== Histocompatibility 2, O region beta locus (H2-Ob) in Mus musculus ==

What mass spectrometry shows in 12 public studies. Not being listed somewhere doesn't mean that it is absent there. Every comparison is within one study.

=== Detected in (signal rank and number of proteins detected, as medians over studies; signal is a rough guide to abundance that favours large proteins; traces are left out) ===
• spleen | rank 2500 of 7900 (4 studies, 1800 to 3900)
• splenic red pulp macrophages | rank 2800 of 6400 (1 study)
• peritoneal exudate cells | rank 2600 of 4700 (1 study)
• lung | rank 3800 of 9100 (2 studies, 1500 to 6000)
• peritoneal mast cells | rank 3000 of 4700 (1 study)
• B cells | rank 3300 of 5500 (2 studies, 1600 to 4900)
• hematopoietic progenitor cells | rank 4200 of 6600 (1 study)
• forearm bone | rank 4400 of 6400 (1 study)

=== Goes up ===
• 4 weeks vs 1 week of age, in kidney of C57BL/6J mice: 1.7x (n=10)

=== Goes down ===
• TLR9 ligand added vs none, in wild-type B cells stimulated with anti-IgM and anti-CD40, in splenic CD23+ B cells from mice, purified and stimulated in vitro: 1.4x (n=4)
• Slc6a6 (TauT) knockout vs wild type, in Lin-negative leukemia stem cells sorted from spleens of leukemic mice: 2.3x (n=5)